## Progranulin (GRN), Macaca mulatta

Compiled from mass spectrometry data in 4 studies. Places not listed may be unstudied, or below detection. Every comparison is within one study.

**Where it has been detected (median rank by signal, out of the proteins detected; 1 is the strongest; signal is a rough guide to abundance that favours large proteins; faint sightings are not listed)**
seminal plasma | #110 of 1600 (1 study)
thyroid gland | #710 of 5000 (1 study)
cerebrospinal fluid | #350 of 750 (1 study)
cecum | #1600 of 6500 (1 study)
fallopian tube | #1900 of 6400 (1 study)
pituitary gland | #2000 of 7200 (1 study)
ileocecum | #1800 of 5300 (1 study)
skin of back | #2000 of 5300 (1 study)
spleen | #2400 of 6400 (1 study)
adrenal gland | #2700 of 7100 (1 study)
aortic arch | #2400 of 4800 (1 study)
lung | #2700 of 6200 (1 study)
facial skin | #2100 of 3400 (1 study)
superior temporal gyrus | #3200 of 6000 (1 study)
carotid artery | #2900 of 4500 (1 study)
liver | #3100 of 4900 (1 study)
stomach | #3600 of 6600 (1 study)
duodenum | #3400 of 5900 (1 study)
frontal pole | #3500 of 6000 (1 study)
thymus | #3700 of 6800 (1 study)
uterus | #3200 of 4800 (1 study)
kidney | #3600 of 5900 (1 study)
hypothalamus | #3900 of 6100 (1 study)

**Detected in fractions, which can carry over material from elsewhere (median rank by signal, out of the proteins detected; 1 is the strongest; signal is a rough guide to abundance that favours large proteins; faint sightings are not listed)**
amniotic fluid, depleted of abundant proteins | #120 of 1300 (1 study)